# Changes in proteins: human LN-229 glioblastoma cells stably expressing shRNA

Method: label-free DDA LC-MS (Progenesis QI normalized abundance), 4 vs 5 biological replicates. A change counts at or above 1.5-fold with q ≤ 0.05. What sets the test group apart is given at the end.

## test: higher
LCN2: 12x, 4/4 agree; ANKRD52: 2.8x, 4/4 agree; PLAT: 2.1x, 4/4 agree; HSD17B10: 2x, 4/4 agree; PALS2: 2x, 4/4 agree; TNKS1BP1: 1.9x, 4/4 agree; AKR1C3: 1.9x, 4/4 agree; KYNU: 1.9x, 4/4 agree; CALB2: 1.8x, 4/4 agree; SQSTM1: 1.7x, 4/4 agree; ITPK1: 1.7x, 4/4 agree; PDXK: 1.7x, 4/4 agree; L1CAM: 1.7x, 4/4 agree; TRIM47: 1.6x, 4/4 agree; TNC: 1.6x, 4/4 agree; RAP1GAP2: 1.6x, 4/4 agree; GINS3: 1.6x, 4/4 agree; SLC4A2/ARHGDIG: 1.6x, 4/4 agree; VAPB: 1.6x, 4/4 agree; NPC2: 1.6x, 4/4 agree; DDT: 1.5x, 4/4 agree; PDLIM4: 1.5x, 4/4 agree; NEU1: 1.5x, 4/4 agree; STRA6: 1.5x, 4/4 agree; DHPS: 1.5x, 4/4 agree; S100A6: 1.5x, 4/4 agree.

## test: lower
NGFR: 15x, 4/4 agree; TMEM87A: 6.6x, 4/4 agree; ISYNA1: 3.8x, 4/4 agree; MYO6: 3.6x, 4/4 agree; SPG21: 2.9x, 4/4 agree; PAIP1: 2.6x, 4/4 agree; SLC4A7: 2.3x, 4/4 agree; RUSF1: 2.2x, 4/4 agree; CLPTM1L: 2.2x, 4/4 agree; HSPA14: 2.2x, 4/4 agree; TFAP2A: 2.1x, 4/4 agree; INPP5F: 2.1x, 4/4 agree.
SVIL: 2.1x, 4/4 agree; CTNNAL1: 2x, 4/4 agree; SORT1: 2x, 4/4 agree; TMEM14C: 2x, 4/4 agree; TOR1B: 1.9x, 4/4 agree; ECHDC1: 1.9x, 4/4 agree; RFTN1: 1.8x, 4/4 agree; WASF2: 1.8x, 4/4 agree; TUBA3C: 1.7x, 4/4 agree; PKN2: 1.7x, 4/4 agree; EIF2AK4: 1.7x, 4/4 agree; HAT1: 1.6x, 4/4 agree.
PREP: 1.6x, 4/4 agree; UBR1: 1.6x, 4/4 agree; TGM2: 1.6x, 4/4 agree; NSF: 1.6x, 4/4 agree; KIF20A: 1.6x, 4/4 agree.

The two groups: HOTAIRM1 shRNA knockdown vs non-target shRNA. HOTAIRM1 is a long non-coding RNA from the HOXA cluster whose high expression is associated with shorter survival in glioblastoma. LN-229 glioblastoma cells were stably transduced with lentiviral shRNA against HOTAIRM1 or with a non-targeting shRNA, selected with puromycin, and their whole-cell proteomes were compared. HOTAIRM1 is proposed to act partly as a sponge for microRNAs, so its loss can lower the protein levels of their targets.

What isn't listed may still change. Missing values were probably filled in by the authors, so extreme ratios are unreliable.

The p75 neurotrophin receptor NGFR falls most strongly, and transglutaminase 2 (TGM2), which the study links to mitochondrial function and radioresistance, is also lower. Neutrophil gelatinase-associated lipocalin (LCN2) and the autophagy adaptor sequestosome-1 rise. Only one shRNA sequence was used in this stable line, so off-target effects cannot be ruled out.